**Polar metabolites in brown adipose tissue of sedentary adult female F344 rats**

Interscapular brown adipose tissue was collected from adult female Fischer 344 rats that served as sedentary controls in an 8-week treadmill endurance training study. Control rats were placed on a stationary treadmill for short daily sessions to match handling of the trained animals. The frozen, powdered tissue was analysed by ion-pair reversed-phase liquid chromatography–mass spectrometry in negative mode, which favours charged metabolites such as nucleotides, sugar phosphates and organic acids.

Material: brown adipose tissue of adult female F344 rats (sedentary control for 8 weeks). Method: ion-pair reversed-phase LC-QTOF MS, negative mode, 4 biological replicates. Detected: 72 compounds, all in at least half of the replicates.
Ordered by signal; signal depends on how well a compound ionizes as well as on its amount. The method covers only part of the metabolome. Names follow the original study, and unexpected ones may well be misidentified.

  Glutathione disulfide
  AMP
  NAD+
  NADH
  UDP-N-acetylglucosamine
  FAD
  UMP
  Taurine
  Glycerol 3-phosphate
  ADP
  GMP
  NADP+
  IMP
  UDP-glucuronic acid
  ATP
  UDP-glucose
  Xanthine
  Hexose phosphate
  Glutamic acid
  CMP
  Glutathione
  Leucine or Isoleucine
  NADPH
  Acetyl-CoA
  Leucine
  Tyrosine
  Pentose phosphate
  Glutamine
  Fructose 6-phosphate
  N-Acetylglucosamine 1-phosphate
  Lactic acid
  Tryptophan
  Inosine
  GDP
  Valine
  Methionine
  UDP
  Pantothenic acid
  Hypoxanthine
  Sedoheptulose 7-phosphate
  Alanine
  Isoleucine
  Hexose
  UTP
  Phosphocreatine
  Adenosine
  Creatine
  Phenylalanine
  Citric acid or Isocitric acid
  Aspartic acid
  Glucose
  Histidine
  Succinic acid
  Gluconic acid
  Threonine
  Fructose 1,6-bisphosphate
  Ribose 5-phosphate
  Proline
  Malic acid
  Asparagine
  Pyruvic acid
  Citrulline
  Fumaric acid
  2-Phosphoglyceric acid or 3-Phosphoglyceric acid
  Arginine
  Erythrose 4-phosphate
  Ornithine
  Phosphoserine
  6-Phosphogluconic acid
  Deoxyuridine
  Creatinine
  Phosphoenolpyruvic acid

Nucleotides and redox cofactors, including AMP, NAD+, NADH, FAD and UDP-sugars, lead the list, consistent with a metabolically active, mitochondria-rich tissue. Glutathione disulfide ranks far above reduced glutathione, which more likely reflects oxidation during tissue handling and extraction than the redox state in life. Signal strength in this method depends strongly on how well each compound ionizes, so ranks across different metabolites are not a direct measure of their relative amounts.